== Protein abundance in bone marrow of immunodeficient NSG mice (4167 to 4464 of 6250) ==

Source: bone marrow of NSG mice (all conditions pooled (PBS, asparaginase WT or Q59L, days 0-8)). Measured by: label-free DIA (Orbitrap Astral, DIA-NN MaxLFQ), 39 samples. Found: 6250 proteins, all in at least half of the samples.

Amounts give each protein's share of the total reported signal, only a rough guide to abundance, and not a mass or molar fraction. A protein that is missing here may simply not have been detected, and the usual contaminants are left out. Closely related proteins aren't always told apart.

  Dusp23, Dual specificity protein phosphatase 23 [Q6NT99]; 25 ppm, detected in 33 of 39
  Wdr43, WD repeat-containing protein 43 [Q6ZQL4]; 25 ppm, detected in 36 of 39
  Tsc2, Tuberin [Q61037]; 25 ppm
  P4ha1, Prolyl 4-hydroxylase subunit alpha-1 [Q60715]; 25 ppm, detected in 38 of 39
  Cic, Protein capicua homolog [Q924A2]; 25 ppm, detected in 36 of 39
  Atp2c1, Calcium-transporting ATPase type 2C member 1 [Q80XR2]; 25 ppm
  Flad1, FAD synthase [Q8R123]; 25 ppm, detected in 38 of 39
  Tle4, Transducin-like enhancer protein 4 [Q62441]; 25 ppm, detected in 38 of 39
  Ralgapa1, Ral GTPase-activating protein subunit alpha-1 [Q6GYP7]; 25 ppm
  Tbc1d1, TBC1 domain family member 1 [Q60949]; 25 ppm
  Wwp1, NEDD4-like E3 ubiquitin-protein ligase WWP1 [Q8BZZ3]; 25 ppm
  Btd, Biotinidase [Q8CIF4]; 25 ppm
  Heatr5b, HEAT repeat-containing protein 5B [Q8C547]; 25 ppm
  Smg6, Telomerase-binding protein EST1A [P61406]; 25 ppm, detected in 38 of 39
  Reps1, RalBP1-associated Eps domain-containing protein 1 [O54916]; 25 ppm
  Thoc7, THO complex subunit 7 homolog [Q7TMY4]; 25 ppm
  Arhgap6, Rho GTPase-activating protein 6 [O54834]; 25 ppm, detected in 38 of 39
  Rnf14, E3 ubiquitin-protein ligase RNF14 [Q9JI90]; 25 ppm, detected in 38 of 39
  Ehhadh, Peroxisomal bifunctional enzyme [Q9DBM2]; 25 ppm, detected in 37 of 39
  Saal1, Protein SAAL1 [Q9D2C2]; 25 ppm
  Marchf5, E3 ubiquitin-protein ligase MARCHF5 [Q3KNM2]; 25 ppm, detected in 34 of 39
  Ctnnb1, Catenin beta-1 [Q02248]; 25 ppm
  Rnf31, E3 ubiquitin-protein ligase RNF31 [Q924T7]; 25 ppm
  Aup1, Lipid droplet-regulating VLDL assembly factor AUP1 [P70295]; 25 ppm
  Kdsr, 3-ketodihydrosphingosine reductase [Q6GV12]; 25 ppm, detected in 32 of 39
  Arhgap42, Rho GTPase-activating protein 42 [B2RQE8]; 25 ppm
  Mvd, Diphosphomevalonate decarboxylase [Q99JF5]; 25 ppm, detected in 37 of 39
  Mbnl2, Muscleblind-like protein 2 [Q8C181]; 24 ppm, detected in 38 of 39
  Rnf2, E3 ubiquitin-protein ligase RING2 [Q9CQJ4]; 24 ppm
  Nsmce1, Non-structural maintenance of chromosomes element 1 homolog [Q9D720]; 24 ppm, detected in 28 of 39
  Mrpl20, Large ribosomal subunit protein bL20m [Q9CQL4]; 24 ppm
  Eml1, Echinoderm microtubule-associated protein-like 1 [Q05BC3]; 24 ppm, detected in 38 of 39
  Serpinb2, Plasminogen activator inhibitor 2, macrophage [P12388]; 24 ppm
  Commd1, COMM domain-containing protein 1 [Q8K4M5]; 24 ppm
  Ppp3cb, Serine/threonine-protein phosphatase 2B catalytic subunit beta isoform [P48453]; 24 ppm, detected in 36 of 39
  Abcc4, ATP-binding cassette sub-family C member 4 [E9Q236]; 24 ppm
  Cyp51a1, Lanosterol 14-alpha demethylase [Q8K0C4]; 24 ppm
  Mrpl49, Large ribosomal subunit protein mL49 [Q9CQ40]; 24 ppm, detected in 33 of 39
  Ripor1, Rho family-interacting cell polarization regulator 1 [Q68FE6]; 24 ppm, detected in 36 of 39
  Mrps7, Small ribosomal subunit protein uS7m [Q80X85]; 24 ppm, detected in 36 of 39
  Adar, Double-stranded RNA-specific adenosine deaminase [Q99MU3]; 24 ppm
  Coq9, Ubiquinone biosynthesis protein COQ9, mitochondrial [Q8K1Z0]; 24 ppm, detected in 33 of 39
  Phka2, Phosphorylase b kinase regulatory subunit alpha, liver isoform [Q8BWJ3]; 24 ppm
  C1qc, Complement C1q subcomponent subunit C [Q02105]; 24 ppm
  Crtap, Cartilage-associated protein [Q9CYD3]; 24 ppm
  Muc13, Mucin-13 [P19467]; 24 ppm, detected in 38 of 39
  Optn, Optineurin [Q8K3K8]; 24 ppm
  Fnbp4, Formin-binding protein 4 [Q6ZQ03]; 24 ppm
  Ccm2, Cerebral cavernous malformations protein 2 homolog [Q8K2Y9]; 24 ppm
  Npc1, NPC intracellular cholesterol transporter 1 [O35604]; 24 ppm
  Igsf8, Immunoglobulin superfamily member 8 [Q8R366]; 24 ppm
  Ints10, Integrator complex subunit 10 [Q8K2A7]; 24 ppm
  Dnajb12, DnaJ homolog subfamily B member 12 [Q9QYI4]; 24 ppm
  Ctla2a, Protein CTLA-2-alpha [P12399]; 24 ppm, detected in 29 of 39
  Mipep, Mitochondrial intermediate peptidase [A6H611]; 24 ppm, detected in 37 of 39
  Ciao3, Cytosolic iron-sulfur assembly component 3 [Q7TMW6]; 24 ppm, detected in 37 of 39
  Tcof1, Treacle protein [O08784]; 24 ppm
  Wrnip1, ATPase WRNIP1 [Q91XU0]; 24 ppm
  Aamp, Angio-associated migratory cell protein [Q3TJ22]; 24 ppm
  Fgd2, FYVE, RhoGEF and PH domain-containing protein 2 [Q8BY35]; 24 ppm, detected in 38 of 39
  Vps13d, Vacuolar protein sorting 13D [B1ART2]; 24 ppm, detected in 32 of 39
  Mtmr12, Myotubularin-related protein 12 [Q80TA6]; 24 ppm
  Arrdc1, Arrestin domain-containing protein 1 [Q99KN1]; 24 ppm
  Cebpe, CCAAT/enhancer-binding protein epsilon [Q6PZD9]; 24 ppm, detected in 37 of 39
  Cnot7, CCR4-NOT transcription complex subunit 7 [Q60809]; 24 ppm
  Eif2b1, Translation initiation factor eIF2B subunit alpha [Q99LC8]; 24 ppm, detected in 36 of 39
  Hrc, Histidine rich calcium binding protein [G5E8J6]; 24 ppm, detected in 33 of 39
  Slc15a4, Solute carrier family 15 member 4 [Q91W98]; 24 ppm
  Haus5, HAUS augmin-like complex subunit 5 [Q9D786]; 24 ppm
  Rgl2, Ral guanine nucleotide dissociation stimulator-like 2 [Q61193]; 24 ppm, detected in 35 of 39
  Fam3c, Protein FAM3C [Q91VU0]; 24 ppm
  Dph5, Diphthine methyl ester synthase [Q9CWQ0]; 24 ppm
  Dmap1, DNA methyltransferase 1-associated protein 1 [Q9JI44]; 24 ppm
  Klhl9, Kelch-like protein 9 [Q6ZPT1]; 24 ppm
  Med15, Mediator of RNA polymerase II transcription subunit 15 [Q924H2]; 24 ppm, detected in 36 of 39
  Rab24, Ras-related protein Rab-24 [P35290]; 24 ppm, detected in 27 of 39
  Axl, Tyrosine-protein kinase receptor UFO [Q00993]; 24 ppm
  Spc24, Kinetochore protein Spc24 [Q9D083]; 24 ppm
  Cdan1, Codanin-1 [Q8CC12]; 24 ppm, detected in 36 of 39
  Gstm4, Glutathione S-transferase Mu 4 [Q8R5I6]; 24 ppm, detected in 36 of 39
  Grsf1, G-rich sequence factor 1 [Q8C5Q4]; 24 ppm, detected in 38 of 39
  Helz2, 3'-5' exoribonuclease HELZ2 [E9QAM5]; 24 ppm
  Dph7, Diphthine methyltransferase [Q9CYU6]; 24 ppm
  Ikbke, Inhibitor of nuclear factor kappa-B kinase subunit epsilon [Q9R0T8]; 24 ppm, detected in 37 of 39
  Cops7b, COP9 signalosome complex subunit 7b [Q8BV13]; 24 ppm
  Zfand1, AN1-type zinc finger protein 1 [Q8BFR6]; 24 ppm, detected in 36 of 39
  Nelfa, Negative elongation factor A [Q8BG30]; 24 ppm, detected in 38 of 39
  Bet1l, BET1-like protein [O35153]; 24 ppm, detected in 31 of 39
  Zw10, Centromere/kinetochore protein zw10 homolog [O54692]; 24 ppm
  Pla2g7, Platelet-activating factor acetylhydrolase [Q60963]; 24 ppm, detected in 35 of 39
  Rbpj, Recombining binding protein suppressor of hairless [P31266]; 24 ppm
  Cnot6l, CCR4-NOT transcription complex subunit 6-like [Q8VEG6]; 24 ppm, detected in 34 of 39
  Inpp5k, Inositol polyphosphate 5-phosphatase K [Q8C5L6]; 24 ppm, detected in 34 of 39
  Myo10, Unconventional myosin-X [F8VQB6]; 24 ppm, detected in 26 of 39
  Ngly1, Peptide-N(4)-(N-acetyl-beta-glucosaminyl)asparagine amidase [Q9JI78]; 24 ppm
  Mrpl53, Large ribosomal subunit protein mL53 [Q9D1H8]; 24 ppm, detected in 34 of 39
  Dock4, Dedicator of cytokinesis protein 4 [P59764]; 24 ppm, detected in 37 of 39
  Ace, Angiotensin-converting enzyme [P09470]; 24 ppm, detected in 35 of 39
  Armh3, Armadillo-like helical domain-containing protein 3 [Q6PD19]; 24 ppm
  Akap9, A-kinase anchor protein 9 [Q70FJ1]; 24 ppm, detected in 38 of 39
  Dip2c, Disco interacting protein 2 homolog C [E9PWR4]; 24 ppm, detected in 24 of 39
  Atp11b, Phospholipid-transporting ATPase IF [Q6DFW5]; 24 ppm
  Parn, Poly(A)-specific ribonuclease PARN [Q8VDG3]; 23 ppm, detected in 32 of 39
  Arid3a, AT-rich interactive domain-containing protein 3A [Q62431]; 23 ppm
  Bloc1s1, Biogenesis of lysosome-related organelles complex 1 subunit 1 [O55102]; 23 ppm, detected in 33 of 39
  Tbl1xr1, F-box-like/WD repeat-containing protein TBL1XR1 [Q8BHJ5]; 23 ppm
  Galnt3, Polypeptide N-acetylgalactosaminyltransferase 3 [P70419]; 23 ppm, detected in 34 of 39
  Rdh14, Retinol dehydrogenase 14 [Q9ERI6]; 23 ppm
  Ank2, Ankyrin-2 [Q8C8R3]; 23 ppm, detected in 27 of 39
  Nid2, Nidogen-2 [O88322]; 23 ppm, detected in 33 of 39
  Clcc1, Chloride channel CLIC-like protein 1 [Q99LI2]; 23 ppm
  Egln1, Egl nine homolog 1 [Q91YE3]; 23 ppm, detected in 38 of 39
  Patl1, Protein PAT1 homolog 1 [Q3TC46]; 23 ppm, detected in 37 of 39
  Trim30a, Tripartite motif-containing protein 30A [P15533]; 23 ppm
  Pdzd8, PDZ domain-containing protein 8 [B9EJ80]; 23 ppm
  Ubxn6, UBX domain-containing protein 6 [Q99PL6]; 23 ppm, detected in 34 of 39
  Lgals8, Galectin-8 [Q9JL15]; 23 ppm, detected in 29 of 39
  Rnf214, RING finger protein 214 [Q8BFU3]; 23 ppm, detected in 36 of 39
  Pter, N-acetyltaurine hydrolase [Q60866]; 23 ppm, detected in 37 of 39
  Tram1, Translocating chain-associated membrane protein 1 [Q91V04]; 23 ppm
  Lrrk1, Leucine-rich repeat serine/threonine-protein kinase 1 [Q3UHC2]; 23 ppm, detected in 38 of 39
  Tle3, Transducin-like enhancer protein 3 [Q08122]; 23 ppm
  Cspg4, Chondroitin sulfate proteoglycan 4 [Q8VHY0]; 23 ppm, detected in 29 of 39
  Fer, Tyrosine-protein kinase Fer [P70451]; 23 ppm
  Setd1a, Histone-lysine N-methyltransferase SETD1A [E9PYH6]; 23 ppm
  Tfb1m, Dimethyladenosine transferase 1, mitochondrial [Q8JZM0]; 23 ppm, detected in 33 of 39
  Arhgef18, Rho guanine nucleotide exchange factor 18 [Q6P9R4]; 23 ppm, detected in 37 of 39
  E2f4, Transcription factor E2F4 [Q8R0K9]; 23 ppm, detected in 35 of 39
  Timmdc1, Complex I assembly factor TIMMDC1, mitochondrial [Q8BUY5]; 23 ppm, detected in 34 of 39
  Mtmr2, Phosphatidylinositol-3,5-bisphosphate 3-phosphatase MTMR2 [Q9Z2D1]; 23 ppm
  Hid1, Protein HID1 [Q8R1F6]; 23 ppm, detected in 26 of 39
  Sgk3, Serine/threonine-protein kinase Sgk3 [Q9ERE3]; 23 ppm
  Vps4a, Vacuolar protein sorting-associated protein 4A [Q8VEJ9]; 23 ppm, detected in 37 of 39
  Pars2, Probable proline--tRNA ligase, mitochondrial [Q8CFI5]; 23 ppm, detected in 37 of 39
  Cox15, Heme A synthase COX15 [Q8BJ03]; 23 ppm, detected in 38 of 39
  Agap2, Arf-GAP with GTPase, ANK repeat and PH domain-containing protein 2 [Q3UHD9]; 23 ppm
  Prg4, Proteoglycan 4 [Q9JM99]; 23 ppm, detected in 31 of 39
  Cux1, Homeobox protein cut-like 1 [P53564]; 23 ppm, detected in 38 of 39
  Med16, Mediator of RNA polymerase II transcription subunit 16 [Q6PGF3]; 23 ppm
  Fam98c, Family with sequence similarity 98, member C [E9PYD1]; 23 ppm
  Scd1, Acyl-CoA desaturase 1 [P13516]; 23 ppm, detected in 31 of 39
  Bop1, Ribosome biogenesis protein BOP1 [P97452]; 23 ppm
  Polr3f, DNA-directed RNA polymerase III subunit RPC6 [Q921X6]; 23 ppm
  Tinagl1, Tubulointerstitial nephritis antigen-like [Q99JR5]; 23 ppm, detected in 36 of 39
  Fbxo6, F-box only protein 6 [Q9QZN4]; 23 ppm, detected in 37 of 39
  Ube2t, Ubiquitin-conjugating enzyme E2 T [Q9CQ37]; 23 ppm, detected in 38 of 39
  Slc44a1, Choline transporter-like protein 1 [Q6X893]; 23 ppm, detected in 35 of 39
  Phactr4, Phosphatase and actin regulator 4 [Q501J7]; 23 ppm, detected in 38 of 39
  Cask, Peripheral plasma membrane protein CASK [O70589]; 23 ppm, detected in 35 of 39
  Rbsn, Rabenosyn-5 [Q80Y56]; 23 ppm, detected in 35 of 39
  Stfa3, Stefin-3 [P35173]; 23 ppm, detected in 35 of 39
  Avl9, Late secretory pathway protein AVL9 homolog [Q80U56]; 23 ppm
  Ache, Acetylcholinesterase [P21836]; 23 ppm, detected in 24 of 39
  Nit1, Deaminated glutathione amidase [Q8VDK1]; 23 ppm
  Tdp1, Tyrosyl-DNA phosphodiesterase 1 [Q8BJ37]; 23 ppm
  Isy1, Pre-mRNA-splicing factor ISY1 homolog [Q69ZQ2]; 23 ppm, detected in 38 of 39
  Dennd3, DENN domain-containing protein 3 [A2RT67]; 23 ppm
  Coq10a, Coenzyme Q-binding protein COQ10 homolog B, mitochondrial [A0A1W2P7J1]; 23 ppm, detected in 25 of 39
  Dennd2d, DENN domain-containing protein 2D [Q91VV4]; 23 ppm, detected in 33 of 39
  Gtf2f2, General transcription factor IIF subunit 2 [Q8R0A0]; 23 ppm
  Ccny, Cyclin-Y [Q8BGU5]; 23 ppm, detected in 38 of 39
  Wdr70, WD repeat-containing protein 70 [Q3TWF6]; 23 ppm
  Cemip2, Cell surface hyaluronidase [Q5FWI3]; 23 ppm
  Kif14, Kinesin-like protein KIF14 [L0N7N1]; 23 ppm, detected in 25 of 39
  Becn1, Beclin-1 [O88597]; 23 ppm, detected in 38 of 39
  Cpd, Carboxypeptidase D [O89001]; 23 ppm, detected in 38 of 39
  Abhd10, Palmitoyl-protein thioesterase ABHD10, mitochondrial [Q6PE15]; 23 ppm, detected in 37 of 39
  Uvrag, UV radiation resistance-associated protein [Q8K245]; 23 ppm, detected in 37 of 39
  Smarcad1, SWI/SNF-related matrix-associated actin-dependent regulator of chromatin subfamily A containing DEAD/H box 1 [Q04692]; 23 ppm
  Tpk1, Thiamine pyrophosphokinase 1 [Q9R0M5]; 23 ppm, detected in 38 of 39
  Padi4, Protein-arginine deiminase type-4 [Q9Z183]; 23 ppm, detected in 37 of 39
  Qtrt2, Queuine tRNA-ribosyltransferase accessory subunit 2 [B8ZXI1]; 23 ppm
  Serpina3n, Serine protease inhibitor A3N [Q91WP6]; 23 ppm, detected in 27 of 39
  Stard5, StAR-related lipid transfer protein 5 [Q9EPQ7]; 23 ppm, detected in 38 of 39
  Psme3ip1, PSME3-interacting protein [Q91WE2]; 23 ppm, detected in 31 of 39
  Scyl1, N-terminal kinase-like protein [Q9EQC5]; 23 ppm
  Abcc5, ATP-binding cassette sub-family C member 5 [Q9R1X5]; 23 ppm, detected in 28 of 39
  Suox, Sulfite oxidase, mitochondrial [Q8R086]; 23 ppm, detected in 38 of 39
  Mgat5, Alpha-1,6-mannosylglycoprotein 6-beta-N-acetylglucosaminyltransferase A [Q8R4G6]; 23 ppm, detected in 32 of 39
  Dlgap4, Disks large-associated protein 4 [B1AZP2]; 23 ppm, detected in 38 of 39
  Trim16, Tripartite motif-containing protein 16 [Q99PP9]; 23 ppm, detected in 34 of 39
  Ptk7, Inactive tyrosine-protein kinase 7 [Q8BKG3]; 23 ppm
  Stambp, STAM-binding protein [Q9CQ26]; 23 ppm, detected in 36 of 39
  Pan2, PAN2-PAN3 deadenylation complex catalytic subunit Pan2 [Q8BGF7]; 23 ppm
  Rbbp6, E3 ubiquitin-protein ligase RBBP6 [P97868]; 23 ppm, detected in 38 of 39
  Mark3, MAP/microtubule affinity-regulating kinase 3 [Q03141]; 23 ppm, detected in 35 of 39
  Sars2, Serine--tRNA ligase, mitochondrial [Q9JJL8]; 23 ppm
  Fbxo30, F-box only protein 30 [Q8BJL1]; 23 ppm, detected in 35 of 39
  Guf1, Translation factor Guf1, mitochondrial [Q8C3X4]; 23 ppm, detected in 31 of 39
  Rae1, mRNA export factor [Q8C570]; 23 ppm
  Ezh2, Histone-lysine N-methyltransferase EZH2 [Q61188]; 23 ppm, detected in 37 of 39
  Rbm6, RNA binding motif protein 6 [S4R1W5]; 23 ppm
  Nfam1, NFAT activation molecule 1 [Q8R4V1]; 23 ppm
  Hemk2, Methyltransferase HEMK2 [Q6SKR2]; 23 ppm
  Slc7a1, High affinity cationic amino acid transporter 1 [Q09143]; 23 ppm, detected in 36 of 39
  Arb2a, Cotranscriptional regulator ARB2A [Q3TNH5]; 23 ppm
  Tia1, Cytotoxic granule associated RNA binding protein TIA1 [P52912]; 23 ppm
  Parp10, Protein mono-ADP-ribosyltransferase PARP10 [Q8CIE4]; 23 ppm
  Cnnm3, Metal transporter CNNM3 [Q32NY4]; 23 ppm
  Evpl, Envoplakin [Q9D952]; 23 ppm, detected in 23 of 39
  Leo1, RNA polymerase-associated protein LEO1 [Q5XJE5]; 23 ppm, detected in 38 of 39
  Ssbp1, Single-stranded DNA-binding protein, mitochondrial [Q9CYR0]; 22 ppm, detected in 38 of 39
  Cdk13, Cyclin-dependent kinase 13 [Q69ZA1]; 22 ppm
  Ccdc51, Mitochondrial potassium channel [Q3URS9]; 22 ppm
  Ddx20, Probable ATP-dependent RNA helicase DDX20 [Q9JJY4]; 22 ppm
  Mrpl11, Large ribosomal subunit protein uL11m [Q9CQF0]; 22 ppm, detected in 37 of 39
  Wls, Protein wntless homolog [Q6DID7]; 22 ppm, detected in 35 of 39
  Pnpla2, Patatin-like phospholipase domain-containing protein 2 [Q8BJ56]; 22 ppm, detected in 29 of 39
  Rabep1, Rab GTPase-binding effector protein 1 [O35551]; 22 ppm
  Pcm1, Pericentriolar material 1 protein [Q9R0L6]; 22 ppm
  Wasl, Actin nucleation-promoting factor WASL [Q91YD9]; 22 ppm, detected in 38 of 39
  Micu2, Calcium uptake protein 2, mitochondrial [Q8CD10]; 22 ppm
  Sorbs1, Sorbin and SH3 domain-containing protein 1 [Q62417]; 22 ppm, detected in 37 of 39
  Mrpl3, Large ribosomal subunit protein uL3m [Q99N95]; 22 ppm
  Abcb8, Mitochondrial potassium channel ATP-binding subunit [Q9CXJ4]; 22 ppm, detected in 38 of 39
  Nbn, Nibrin [Q9R207]; 22 ppm, detected in 37 of 39
  Fam162a, Protein FAM162A [Q9D6U8]; 22 ppm
  Nfxl1, Nuclear transcription factor, X-box binding-like 1 [E9Q8I7]; 22 ppm
  Ly75, Lymphocyte antigen 75 [Q60767]; 22 ppm, detected in 37 of 39
  Mospd2, Motile sperm domain-containing protein 2 [Q9CWP6]; 22 ppm
  Adgrg1, Adhesion G-protein coupled receptor G1 [Q8K209]; 22 ppm
  Arsk, Arylsulfatase K [Q9D2L1]; 22 ppm, detected in 26 of 39
  Thg1l, Probable tRNA(His) guanylyltransferase [Q9CY52]; 22 ppm, detected in 38 of 39
  Dido1, Death-inducer obliterator 1 [Q8C9B9]; 22 ppm
  Sema4b, Semaphorin-4B [Q62179]; 22 ppm
  Arhgap21, Rho GTPase-activating protein 21 [Q6DFV3]; 22 ppm, detected in 31 of 39
  Sms, Spermine synthase [P97355]; 22 ppm
  Tnip1, TNFAIP3-interacting protein 1 [Q9WUU8]; 22 ppm, detected in 38 of 39
  Spg11, Spatacsin [Q3UHA3]; 22 ppm
  Nat9, Alpha/beta-tubulin-N-acetyltransferase 9 [Q3UG98]; 22 ppm, detected in 38 of 39
  Mpp2, MAGUK p55 subfamily member 2 [Q9WV34]; 22 ppm, detected in 33 of 39
  Plcd1, 1-phosphatidylinositol 4,5-bisphosphate phosphodiesterase delta-1 [Q8R3B1]; 22 ppm
  Zmynd8, Zinc finger, MYND-type containing 8 [A2A484]; 22 ppm, detected in 38 of 39
  Abca9, ATP-binding cassette sub-family A member 9 [Q8K449]; 22 ppm, detected in 35 of 39
  Fam76b, Protein FAM76B [Q80XP8]; 22 ppm, detected in 37 of 39
  Abca1, Phospholipid-transporting ATPase ABCA1 [P41233]; 22 ppm, detected in 37 of 39
  Kif1c, Kinesin-like protein KIF1C [O35071]; 22 ppm
  Cbfb, Core-binding factor subunit beta [Q08024]; 22 ppm
  Osbpl7, Oxysterol-binding protein [A2A716]; 22 ppm, detected in 32 of 39
  Abcb6, ATP-binding cassette sub-family B member 6 [Q9DC29]; 22 ppm
  Jak2, Tyrosine-protein kinase JAK2 [Q62120]; 22 ppm, detected in 38 of 39
  DSCC1, Sister chromatid cohesion protein DCC1 [Q14AI0]; 22 ppm
  Sppl2a, Signal peptide peptidase-like 2A [Q9JJF9]; 22 ppm, detected in 25 of 39
  Map3k4, Mitogen-activated protein kinase kinase kinase 4 [O08648]; 22 ppm
  Taf9b, Transcription initiation factor TFIID subunit 9B [Q6NZA9]; 22 ppm, detected in 38 of 39
  Tmem30a, Cell cycle control protein 50A [Q8VEK0]; 22 ppm
  Yipf4, Protein YIPF4 [Q8C407]; 22 ppm, detected in 20 of 39
  Pex3, Peroxisomal biogenesis factor 3 [Q9QXY9]; 22 ppm, detected in 38 of 39
  Rabgef1, Rab5 GDP/GTP exchange factor [Q9JM13]; 22 ppm, detected in 38 of 39
  Abhd1, Protein ABHD1 [Q9QZC8]; 22 ppm, detected in 30 of 39
  Sfxn2, Sideroflexin-2 [Q925N2]; 22 ppm, detected in 34 of 39
  Amy1, Alpha-amylase 1 [P00687]; 22 ppm, detected in 31 of 39
  Hikeshi, Protein Hikeshi [Q9DD02]; 22 ppm
  Rrp1, Ribosomal RNA processing protein 1 homolog A [P56183]; 22 ppm, detected in 38 of 39
  Atpaf1, ATP synthase mitochondrial F1 complex assembly factor 1 [Q811I0]; 22 ppm, detected in 38 of 39
  Rabl6, Rab-like protein 6 [Q5U3K5]; 22 ppm, detected in 38 of 39
  Sash1, SAM and SH3 domain-containing protein 1 [P59808]; 22 ppm, detected in 35 of 39
  Gemin4, Gem (Nuclear organelle) associated protein 4 [Q6P6L6]; 22 ppm
  Hpse, Heparanase [Q6YGZ1]; 22 ppm, detected in 38 of 39
  Slc4a1ap, Solute carrier family 4 (anion exchanger), member 1, adaptor protein [E9PX68]; 22 ppm
  Tbc1d2, TBC1 domain family member 2A [B1AVH7]; 22 ppm, detected in 37 of 39
  Lamb1, Laminin subunit beta-1 [P02469]; 22 ppm, detected in 30 of 39
  Clptm1l, Lipid scramblase CLPTM1L [Q8BXA5]; 22 ppm, detected in 38 of 39
  Pyroxd2, Pyridine nucleotide-disulfide oxidoreductase domain-containing protein 2 [Q3U4I7]; 22 ppm, detected in 26 of 39
  Ppp1r11, E3 ubiquitin-protein ligase PPP1R11 [Q8K1L5]; 22 ppm, detected in 38 of 39
  Trip6, Thyroid receptor-interacting protein 6 [Q9Z1Y4]; 22 ppm, detected in 33 of 39
  Msto1, Protein misato homolog 1 [Q2YDW2]; 22 ppm
  Ciao1, Probable cytosolic iron-sulfur protein assembly protein CIAO1 [Q99KN2]; 22 ppm
  Sco2, Protein SCO2 homolog, mitochondrial [Q8VCL2]; 22 ppm, detected in 33 of 39
  Celf1, CUGBP Elav-like family member 1 [P28659]; 22 ppm, detected in 37 of 39
  Cyp2f2, Cytochrome P450 2F2 [P33267]; 22 ppm, detected in 32 of 39
  Pank2, Pantothenate kinase 2, mitochondrial [Q7M753]; 22 ppm, detected in 38 of 39
  Camkk2, Calcium/calmodulin-dependent protein kinase kinase 2 [Q8C078]; 22 ppm, detected in 29 of 39
  Wdr3, WD repeat-containing protein 3 [Q8BHB4]; 22 ppm
  Pdgfrb, Platelet-derived growth factor receptor beta [P05622]; 22 ppm
  Gabpb2, GA-binding protein subunit beta-2 [P81069]; 22 ppm, detected in 36 of 39
  Rbp1, Retinol-binding protein 1 [Q00915]; 22 ppm, detected in 32 of 39
  Tgfbrap1, Transforming growth factor-beta receptor-associated protein 1 [Q3UR70]; 22 ppm
  Brcc3, Lys-63-specific deubiquitinase BRCC36 [P46737]; 22 ppm
  Parl, Presenilin-associated rhomboid-like protein, mitochondrial [Q5XJY4]; 22 ppm, detected in 31 of 39
  Arl2bp, ADP-ribosylation factor-like protein 2-binding protein [Q9D385]; 22 ppm, detected in 29 of 39
  Eef1akmt1, EEF1A lysine methyltransferase 1 [Q9CY45]; 22 ppm, detected in 38 of 39
  Plk1, Serine/threonine-protein kinase PLK1 [Q07832]; 22 ppm
  Nvl, Nuclear valosin-containing protein-like [Q9DBY8]; 22 ppm
  Ctsl, Procathepsin L [P06797]; 22 ppm, detected in 36 of 39
  Ggct, Gamma-glutamylcyclotransferase [Q9D7X8]; 22 ppm, detected in 38 of 39
  RO60, RNA-binding protein Ro60 [O08848]; 22 ppm, detected in 37 of 39
  Glmn, Glomulin [Q8BZM1]; 22 ppm
  Slc2a1, Solute carrier family 2, facilitated glucose transporter member 1 [P17809]; 22 ppm, detected in 37 of 39
  Elp4, Elongator complex protein 4 [Q9ER73]; 22 ppm
  Rgs3, Regulator of G-protein signaling 3 [Q9DC04]; 22 ppm, detected in 22 of 39
  H2-Ab1, H-2 class II histocompatibility antigen, A-D beta chain [P01921]; 22 ppm, detected in 34 of 39
  Pum2, Pumilio homolog 2 [Q80U58]; 22 ppm, detected in 38 of 39
  Relch, RAB11-binding protein RELCH [Q148V7]; 22 ppm, detected in 36 of 39
  Bicd1, Protein bicaudal D homolog 1 [Q8BR07]; 22 ppm, detected in 31 of 39
  Natd1, Protein NATD1 [Q9DBW3]; 22 ppm, detected in 34 of 39
  Rasa2, Ras GTPase-activating protein 2 [P58069]; 22 ppm, detected in 37 of 39
  Setdb1, Histone-lysine N-methyltransferase SETDB1 [O88974]; 22 ppm